Rhizobium favelukesii LPU83_1871 (Putative conserved protein)

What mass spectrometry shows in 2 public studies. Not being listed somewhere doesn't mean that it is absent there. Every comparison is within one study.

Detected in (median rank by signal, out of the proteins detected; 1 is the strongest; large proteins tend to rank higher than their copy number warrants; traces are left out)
* cultured cells: no. 550 of 3300 (1 study)

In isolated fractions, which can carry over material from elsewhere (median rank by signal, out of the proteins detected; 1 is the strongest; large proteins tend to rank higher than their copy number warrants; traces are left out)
* cultured cells, cytosol: no. 430 of 1800 (1 study)
* cultured cells, membranes: no. 550 of 2800 (1 study)